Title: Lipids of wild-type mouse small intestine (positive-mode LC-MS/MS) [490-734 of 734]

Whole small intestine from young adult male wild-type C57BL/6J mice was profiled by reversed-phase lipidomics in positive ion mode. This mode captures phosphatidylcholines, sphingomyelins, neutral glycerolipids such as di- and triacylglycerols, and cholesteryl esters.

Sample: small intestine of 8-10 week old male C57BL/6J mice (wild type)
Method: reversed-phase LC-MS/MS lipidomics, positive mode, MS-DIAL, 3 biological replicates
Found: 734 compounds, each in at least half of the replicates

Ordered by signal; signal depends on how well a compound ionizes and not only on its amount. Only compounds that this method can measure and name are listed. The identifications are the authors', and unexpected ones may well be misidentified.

PI 34:3
PE O-40:4
HexCer 18:1;O2/22:0
TG 14:0_18:2_18:3
TG 17:0_18:2_22:6
DG 15:0_18:1
PE O-40:3
TG 10:0_16:0_18:0
TG 16:0_17:0_22:6
PE 36:0
LPC 20:5
CL 36:3_40:8
TG 20:1_20:1_18:2
TG 16:0_22:5_22:6
LPE 19:0
LPC 22:0
TG 16:0_15:1_18:2
PC 41:2
PE 34:2
PC 38:7
DG 16:0_21:0
PE P-17:0/20:4
BMP 20:5_22:6
DG O-16:0/18:2
Cer 18:1;O2/36:10
TG 17:0_18:2_20:5
PE 16:1_18:2
TG 18:0_20:4_22:6
DG 17:0_18:1
CAR 20:0
NAE 18:1
DG O-24:1/18:2
BMP 18:2_18:2
PC O-30:1
DG O-22:0/22:6
PC 30:0
DG 24:0_18:1
TG 18:2_22:6_22:6
DG O-24:1/18:1
PE 40:5
TG O-16:0_18:0_18:2
BMP 20:4_22:6
SM 44:1;O2
TG 18:1_20:1_22:6
PE P-20:0/18:2
TG 16:0_18:1_19:1
PS 36:2
PI 39:4
TG 8:0_16:0_18:2
TG O-18:0_16:0_16:0
TG 14:1_16:1_18:2
TG 17:1_17:1_17:1
PE 35:1
DG O-22:2/22:5
PE 42:4
PC O-46:2
HexCer 43:1;O4
PE 40:6
DG O-20:0/22:4
LPE O-18:3
PC 40:2
PE 41:6
PC O-42:6
TG 19:1_18:2_22:6
HexCer 44:0;O3
PC 41:7
PE P-24:1/22:6
DG 18:0_22:5
SM 42:4;O2
TG 16:0_18:0_20:0
PE P-18:0/16:0
Cer 18:1;O2/25:0
LPC 22:5
TG O-20:0_18:2_20:4
TG 17:0_18:0_18:1
TG 12:0_16:0_18:1
Cer 18:2;O2/22:0
PC 41:3
PC 39:3
TG 18:2_20:5_22:6
DG 16:0_24:0
TG 16:0_22:0_18:1
CL 34:2_36:4
PI 32:1
DG 15:0_16:0
LPE 20:5
TG 17:0_18:1_20:1
TG O-16:0_18:1_18:1
LPE 22:5
PC 42:8
DG 17:1_18:2
DG O-22:0/22:5
TG 14:0_14:0_18:2
SM 42:2;O3
DG 18:1_22:5
CAR 20:2
PE 16:0_16:0
TG 10:0_16:0_18:2
SM 40:0;O3
PC O-46:6
PC O-46:7
BMP 18:1_22:5
PE 40:3
TG 15:0_18:2_18:2
CL 34:3_36:4
SM 43:1;O3
TG 16:0_17:0_18:0
PE 32:1
CL 34:3_36:3
DG O-24:0/18:1
SM 22:0;O2/19:2
Cer 17:1;O2/16:0
DG 16:1_18:3
LPC 22:1
PC 32:2
TG 18:1_18:2_16:4
HexCer 18:1;O2/24:1
PC O-37:0
DG 12:0_18:2
PS 40:6
TG 18:1_24:1_18:2
PC O-42:7
PC O-34:4
TG 18:0_18:1_22:1
TG O-16:0_16:0_18:2
TG 10:0_16:0_18:1
PE 34:0
LPC O-20:0
HexCer 18:1;O2/24:1;O
Cer 18:2;O2/18:0
Cer 18:2;O2/20:0
PC 40:1
PE O-41:3
PI 40:7
LPE 16:1
DG 16:0_17:0
CE 20:3
PE 34:1
CoQ10
PE P-16:0/20:3
TG 18:1_22:6_22:6
TG 18:1_20:3_22:6
TG O-22:1_16:0_16:0
DG O-18:1/22:6
BMP 18:3_22:6
TG O-18:0_16:0_18:1
HexCer 40:1;O3
PC 44:5
Cer 18:2;O2/23:0
PI 39:5
PE O-36:5
PE P-18:1/24:5
Cer 19:1;O2/24:1
PE 37:1
DG O-19:0/16:0
PC 38:8
PC 28:0
TG 15:0_16:0_16:1
TG 15:0_18:2_18:3
SM 40:0;O2
SM 43:2;O2
PI 30:0
PE P-19:0/20:1
PS 40:7
CAR 24:0
LPC 18:3
TG O-20:0_16:0_16:0
DG O-19:1/23:0
LPC 24:1
PE 33:2
HexCer 41:1;O3
PE 42:6
DG O-21:0/16:0
TG O-18:0_18:1_18:2
CL 36:4_40:8
PS 42:8
SM 41:1;O3
PC 44:7
DG O-16:1/22:6
DG 19:0_20:4
TG 21:0_18:1_18:2
PI 38:2
TG O-16:0_18:1_18:2
PI 32:2
DG O-16:0/22:5
PI 35:4
PI 37:2
TG 16:0_22:1_22:6
SM 42:0;O3
HexCer 18:0;O3/21:0;O
TG O-20:0_18:1_18:2
CL 36:4_36:5
DG 12:0_16:0
TG O-18:0_18:2_18:2
PC O-44:7
HexCer 18:1;O2/20:0
SM 45:1;O3
TG O-22:0_16:0_18:1
LPE 20:2
BMP 18:2_20:5
TG O-22:0_16:0_16:0
TG O-18:1_16:0_16:0
DG 23:0_18:1
TG 18:1_21:1_18:2
Cer 18:1;O2/17:0
PS 42:6
PE 36:6
PC 44:2
PE 42:3
PE P-22:1_22:6
TG 18:1_20:1_22:1
PI 39:6
TG 18:0_20:3_22:6
Cer 18:1;O2/21:0
CL 38:4_38:4
TG O-22:1_16:0_18:1
TG 8:0_16:0_18:1
TG 18:2_20:4_22:6
LPE O-20:2
LPE 22:1
DG 20:0_20:0
DG 26:0_18:2
TG 12:0_14:0_14:0
TG O-20:0_18:1_18:1
TG 24:1_18:2_18:2
CE 20:1
PE P-20:0/20:3
TG O-16:0_16:0_16:0
PE P-18:0/20:3
CE 22:5
TG 16:0_16:0_17:0
CE 16:2
LPC 19:1
LPE O-22:2
CAR 20:5
PC O-34:6
TG 14:0_15:0_16:0
TG 12:0_14:0_16:0
PS 44:10
Cer 20:1;O2/24:0
LPE O-24:2
CAR 16:2
DG 15:0_18:0
DG O-18:1/18:2
SM 44:0;O3